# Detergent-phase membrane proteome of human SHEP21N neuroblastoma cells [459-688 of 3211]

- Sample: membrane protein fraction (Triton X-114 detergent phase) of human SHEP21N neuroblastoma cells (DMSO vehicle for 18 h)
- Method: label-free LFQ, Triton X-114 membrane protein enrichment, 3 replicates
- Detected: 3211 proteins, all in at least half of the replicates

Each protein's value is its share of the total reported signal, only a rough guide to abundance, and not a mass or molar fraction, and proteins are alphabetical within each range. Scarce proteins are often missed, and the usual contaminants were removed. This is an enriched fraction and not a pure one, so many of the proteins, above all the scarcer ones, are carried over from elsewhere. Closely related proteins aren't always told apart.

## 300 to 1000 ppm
gene	accession	protein name
ABCC4	O15439	ATP-binding cassette sub-family C member 4
ACOT9	Q9Y305	Acyl-coenzyme A thioesterase 9, mitochondrial
ACSL1	P33121	Long-chain-fatty-acid--CoA ligase 1
ARF6	P62330	ADP-ribosylation factor 6
ASPH	Q12797	Aspartyl/asparaginyl beta-hydroxylase
ATP6AP2	O75787	Renin receptor
ATP6V0A1	Q93050	V-type proton ATPase 116 kDa subunit a 1
C1QBP	Q07021	Complement component 1 Q subcomponent-binding protein, mitochondrial
CCT5	P48643	T-complex protein 1 subunit epsilon
CELF1	Q92879	CUGBP Elav-like family member 1
CHP1	Q99653	Calcineurin B homologous protein 1
COG5	Q9UP83	Conserved oligomeric Golgi complex subunit 5
COMT	P21964	Catechol O-methyltransferase
CORO7/PAM16	P57737	Coronin-7
COX15	Q7KZN9	Heme A synthase COX15
DEGS1	O15121	Sphingolipid delta(4)-desaturase DES1
DIABLO	Q9NR28	Diablo IAP-binding mitochondrial protein
DNM2	P50570	Dynamin-2
EHD2	Q9NZN4	EH domain-containing protein 2
ERMP1	Q7Z2K6	Endoplasmic reticulum metallopeptidase 1
GNA11	P29992	Guanine nucleotide-binding protein subunit alpha-11
GNPAT	O15228	Dihydroxyacetone phosphate acyltransferase
IDH1	O75874	Isocitrate dehydrogenase [NADP] cytoplasmic
IDH3A	P50213	Isocitrate dehydrogenase [NAD] subunit alpha, mitochondrial
ITGA3	P26006	Integrin alpha-3
ITGA6	P23229	Integrin alpha-6
ITGAV	P06756	Integrin alpha-V
KPNA3	O00505	Importin subunit alpha-4
LAP3	P28838	Cytosol aminopeptidase
LSS	P48449	Lanosterol synthase
MAGEC1	O60732	Melanoma-associated antigen C1
MAGT1	Q9H0U3	Dolichyl-diphosphooligosaccharide--protein glycosyltransferase subunit MAGT1
MAP2K2	P36507	Dual specificity mitogen-activated protein kinase kinase 2
MFN2	O95140	Mitofusin-2
MGST1	P10620	Microsomal glutathione S-transferase 1
MSH6	P52701	DNA mismatch repair protein Msh6
MTX2	O75431	Metaxin-2
NCSTN	Q92542	Nicastrin
NDUFB6	O95139	NADH dehydrogenase [ubiquinone] 1 beta subcomplex subunit 6
NF1	P21359	Neurofibromin
PCBP2	Q15366	Poly(rC)-binding protein 2
PI4KA	P42356	Phosphatidylinositol 4-kinase alpha
PLGRKT	Q9HBL7	Plasminogen receptor (KT)
PPIB	P23284	Peptidyl-prolyl cis-trans isomerase B
PPP2R1A	P30153	Serine/threonine-protein phosphatase 2A 65 kDa regulatory subunit A alpha isoform
PPP6R3	Q5H9R7	Serine/threonine-protein phosphatase 6 regulatory subunit 3
PRKAR2A	P13861	cAMP-dependent protein kinase type II-alpha regulatory subunit
PRKCSH	P14314	Glucosidase 2 subunit beta
PSMD12	O00232	26S proteasome non-ATPase regulatory subunit 12
PSMD2	Q13200	26S proteasome non-ATPase regulatory subunit 2
PSMD6	Q15008	26S proteasome non-ATPase regulatory subunit 6
PTGES2	Q9H7Z7	Prostaglandin E synthase 2
PTK7	Q13308	Inactive tyrosine-protein kinase 7
RAB12	Q6IQ22	Ras-related protein Rab-12
RAB9A	P51151	Ras-related protein Rab-9A
RAC1	P63000	Ras-related C3 botulinum toxin substrate 1
RIC8A	Q9NPQ8	Chaperone Ric-8A
RPL18	Q07020	Large ribosomal subunit protein eL18
RPL4	P36578	Large ribosomal subunit protein uL4
RPLP0/RPLP0P6	P05388	Large ribosomal subunit protein uL10
RPS16	P62249	Small ribosomal subunit protein uS9
RPS2	P15880	Small ribosomal subunit protein uS5
RPS20	P60866	Small ribosomal subunit protein uS10
RPS3A	P61247	Small ribosomal subunit protein eS1
RPS4X	P62701	Small ribosomal subunit protein eS4, X isoform
RRM1	P23921	Ribonucleoside-diphosphate reductase large subunit
RRP12	Q5JTH9	RRP12-like protein
SLC29A1	Q99808	Equilibrative nucleoside transporter 1
SLC35B2	Q8TB61	Adenosine 3'-phospho 5'-phosphosulfate transporter 1
SPRYD7	Q5W111	SPRY domain-containing protein 7
STX4	Q12846	Syntaxin-4
TAP1	Q03518	Antigen peptide transporter 1
TCAF1	Q9Y4C2	TRPM8 channel-associated factor 1
TOMM20	Q15388	Mitochondrial import receptor subunit TOM20 homolog
TOR1A	O14656	Torsin-1A
UGDH	O60701	UDP-glucose 6-dehydrogenase
URB1	O60287	Nucleolar pre-ribosomal-associated protein 1

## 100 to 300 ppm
gene	protein id	protein name
ABCB7	O75027	Iron-sulfur clusters transporter ABCB7, mitochondrial
ABCF2	Q9UG63	ATP-binding cassette sub-family F member 2
ABHD16A	O95870	Phosphatidylserine lipase ABHD16A
ACSL4	O60488	Long-chain-fatty-acid--CoA ligase 4
ADAM10	O14672	Disintegrin and metalloproteinase domain-containing protein 10
ADAM9	Q13443	Disintegrin and metalloproteinase domain-containing protein 9
ADGRE5	P48960	Adhesion G protein-coupled receptor E5
AGTRAP	Q6RW13	Type-1 angiotensin II receptor-associated protein
ALG1	Q9BT22	Chitobiosyldiphosphodolichol beta-mannosyltransferase
AMFR	Q9UKV5	E3 ubiquitin-protein ligase AMFR
ANAPC7	Q9UJX3	Anaphase-promoting complex subunit 7
ARF5	P84085	ADP-ribosylation factor 5
ARFGEF1	Q9Y6D6	Brefeldin A-inhibited guanine nucleotide-exchange protein 1
ATP11C	Q8NB49	Phospholipid-transporting ATPase IG
ATP5MJ	P56378	ATP synthase F(0) complex subunit j, mitochondrial
ATP6AP1	Q15904	V-type proton ATPase subunit S1
B4DLN1	B4DLN1	Mitochondrial dicarboxylate carrier
B4GALT1	P15291	Beta-1,4-galactosyltransferase 1
BASP1	P80723	Brain acid soluble protein 1
BYSL	Q13895	Bystin
C1GALT1	Q9NS00	Glycoprotein-N-acetylgalactosamine 3-beta-galactosyltransferase 1
CCDC51	Q96ER9	Mitochondrial potassium channel
CCT6A	P40227	T-complex protein 1 subunit zeta
CD276	Q5ZPR3	CD276 antigen
CD47	Q08722	Leukocyte surface antigen CD47
CD63	P08962	CD63 antigen
CDK2	P24941	Cyclin-dependent kinase 2
CHMP6	Q96FZ7	Charged multivesicular body protein 6
CLCC1	Q96S66	Chloride channel CLIC-like protein 1
COG6	Q9Y2V7	Conserved oligomeric Golgi complex subunit 6
COPA	P53621	Coatomer subunit alpha
COQ6	Q9Y2Z9	Ubiquinone biosynthesis monooxygenase COQ6, mitochondrial
CTNND1	O60716	Catenin delta-1
CTPS1	P17812	CTP synthase 1
CXADR	P78310	Coxsackievirus and adenovirus receptor
DAGLB	Q8NCG7	Diacylglycerol lipase-beta
DDRGK1	Q96HY6	DDRGK domain-containing protein 1
DHCR7	Q9UBM7	7-dehydrocholesterol reductase
DNAJB12	Q9NXW2	DnaJ homolog subfamily B member 12
DNAJC19	Q96DA6	Mitochondrial import inner membrane translocase subunit TIM14
DNAJC5	Q9H3Z4	DnaJ homolog subfamily C member 5
DNM1L	O00429	Dynamin-1-like protein
EARS2	Q5JPH6	Nondiscriminating glutamyl-tRNA synthetase EARS2, mitochondrial
EEF2	P13639	Elongation factor 2
EIF3F	O00303	Eukaryotic translation initiation factor 3 subunit F
ELMOD2	Q8IZ81	ELMO domain-containing protein 2
EMC4	Q5J8M3	ER membrane protein complex subunit 4
F3	P13726	Tissue factor
FADS1	A0A0A0MR51	Acyl-CoA (8-3)-desaturase
FAF2	Q96CS3	FAS-associated factor 2
FAM20B	O75063	Glycosaminoglycan xylosylkinase
FAR1	Q8WVX9	Fatty acyl-CoA reductase 1
FARSA	Q9Y285	Phenylalanine--tRNA ligase alpha subunit
FEN1	P39748	Flap endonuclease 1
FIS1	Q9Y3D6	Mitochondrial fission 1 protein
GBA1	P04062	Lysosomal acid glucosylceramidase
GLMN	Q92990	Glomulin
GNAS	Q5JWF2	Guanine nucleotide-binding protein G(s) subunit alpha isoforms XLas
H2AC14/H2AC12/H2AJ/…	Q99878	Histone H2A type 1-J
H4C1	P62805	Histone H4
HAX1	O00165	HCLS1-associated protein X-1
HLA-C	P10321	HLA class I histocompatibility antigen, C alpha chain
HNRNPU	Q00839	Heterogeneous nuclear ribonucleoprotein U
ITGA5	P08648	Integrin alpha-5
JAGN1	Q8N5M9	Protein jagunal homolog 1
KDELR2	P33947	ER lumen protein-retaining receptor 2
LAMTOR3	Q9UHA4	Ragulator complex protein LAMTOR3
LMNB1	P20700	Lamin-B1
LMNB2	Q03252	Lamin-B2
LNPK	Q9C0E8	Endoplasmic reticulum junction formation protein lunapark
MAP9	Q49MG5	Microtubule-associated protein 9
MARCHF5	Q9NX47	E3 ubiquitin-protein ligase MARCHF5
MAT2A	P31153	S-adenosylmethionine synthase isoform type-2
MAVS	Q7Z434	Mitochondrial antiviral-signaling protein
MCU	Q8NE86	Calcium uniporter protein, mitochondrial
MMGT1	Q8N4V1	ER membrane protein complex subunit 5
MOGS	Q13724	Mannosyl-oligosaccharide glucosidase
MPDU1	O75352	Mannose-P-dolichol utilization defect 1 protein
MPZL1	O95297	Myelin protein zero-like protein 1
MRPL13	Q9BYD1	Large ribosomal subunit protein uL13m
MYADM	Q96S97	Myeloid-associated differentiation marker
NAP1L1	P55209	Nucleosome assembly protein 1-like 1
NBAS	A2RRP1	NBAS subunit of NRZ tethering complex
NCL	P19338	Nucleolin
NDC1	Q9BTX1	Nucleoporin NDC1
NDUFA10	O95299	NADH dehydrogenase [ubiquinone] 1 alpha subcomplex subunit 10, mitochondrial
NDUFA13	Q9P0J0	NADH dehydrogenase [ubiquinone] 1 alpha subcomplex subunit 13
NDUFA9	Q16795	NADH dehydrogenase [ubiquinone] 1 alpha subcomplex subunit 9, mitochondrial
NDUFB10	O96000	NADH dehydrogenase [ubiquinone] 1 beta subcomplex subunit 10
NDUFC2/NDUFC2-KCTD14	O95298	NADH dehydrogenase [ubiquinone] 1 subunit C2
NDUFS2	O75306	NADH dehydrogenase [ubiquinone] iron-sulfur protein 2, mitochondrial
NDUFS3	O75489	NADH dehydrogenase [ubiquinone] iron-sulfur protein 3, mitochondrial
NOB1	Q9ULX3	RNA-binding protein NOB1
NSF	P46459	Vesicle-fusing ATPase
PCNA	P12004	Proliferating cell nuclear antigen
PDXDC1	Q6P996	Pyridoxal-dependent decarboxylase domain-containing protein 1
PFKL	P17858	ATP-dependent 6-phosphofructokinase, liver type
PFKM	P08237	ATP-dependent 6-phosphofructokinase, muscle type
PIGT	Q969N2	GPI-anchor transamidase component PIGT
PPP2R1B	P30154	Serine/threonine-protein phosphatase 2A 65 kDa regulatory subunit A beta isoform
PPP6C	O00743	Serine/threonine-protein phosphatase 6 catalytic subunit
PROCR	Q9UNN8	Endothelial protein C receptor
PSMB5	P28074	Proteasome subunit beta type-5
PSMC2	P35998	26S proteasome regulatory subunit 7
PSMD11	O00231	26S proteasome non-ATPase regulatory subunit 11
PTP4A2	Q12974	Protein tyrosine phosphatase type IVA 2
QSOX2	Q6ZRP7	Sulfhydryl oxidase 2
RAB5A	P20339	Ras-related protein Rab-5A
RAP1A	P62834	Ras-related protein Rap-1A
RAP2B	P61225	Ras-related protein Rap-2b
RBBP7	Q16576	Histone-binding protein RBBP7
RBM4/RBM4B	Q9BWF3	RNA-binding protein 4
RPL38	P63173	Large ribosomal subunit protein eL38
RPL6	Q02878	Large ribosomal subunit protein eL6
RPL7	P18124	Large ribosomal subunit protein uL30
RPL7A	P62424	Large ribosomal subunit protein eL8
RPS14	P62263	Small ribosomal subunit protein uS11
RPS25	P62851	Small ribosomal subunit protein eS25
RPS8	P62241	Small ribosomal subunit protein eS8
RTN1	Q16799	Reticulon-1
RTN3	O95197	Reticulon-3
SACS	Q9NZJ4	Sacsin
SCAMP2	O15127	Secretory carrier-associated membrane protein 2
SCPEP1	Q9HB40	Retinoid-inducible serine carboxypeptidase
SH3GLB1	Q9Y371	Endophilin-B1
SHPK	Q9UHJ6	Sedoheptulokinase
SLC25A32	Q9H2D1	Solute carrier family 25 member 32
SLC30A1	Q9Y6M5	Proton-coupled zinc antiporter SLC30A1
SLC30A7	Q8NEW0	Zinc transporter 7
SQSTM1	Q13501	Sequestosome-1
SRPRA	P08240	Signal recognition particle receptor subunit alpha
STX7	O15400	Syntaxin-7
SUMF2	Q8NBJ7	Inactive C-alpha-formylglycine-generating enzyme 2
TAP2	Q03519	Antigen peptide transporter 2
TBK1	Q9UHD2	Serine/threonine-protein kinase TBK1
TIAL1	Q01085	Nucleolysin TIAR
TIMM17A	Q99595	Mitochondrial import inner membrane translocase subunit Tim17-A
TMBIM6	P55061	Bax inhibitor 1
TMCO1	Q9UM00	Calcium load-activated calcium channel
TMED5	Q9Y3A6	Transmembrane emp24 domain-containing protein 5
TMEM126A	Q9H061	Transmembrane protein 126A
TMEM165	Q9HC07	Putative divalent cation/proton antiporter TMEM165
TMEM167A	Q8TBQ9	Protein kish-A
TMTC3	Q6ZXV5	Protein O-mannosyl-transferase TMTC3
TOR3A	Q9H497	Torsin-3A
TTI1	O43156	TELO2-interacting protein 1 homolog
TUBA4A	P68366	Tubulin alpha-4A chain
TUBG1/TUBG2	P23258	Tubulin gamma-1 chain
UBXN4	Q92575	UBX domain-containing protein 4
UMPS	P11172	Uridine 5'-monophosphate synthase
UNC45A	Q9H3U1	Protein unc-45 homolog A
USP24	Q9UPU5	Ubiquitin carboxyl-terminal hydrolase 24
YIF1B	Q5BJH7	Protein YIF1B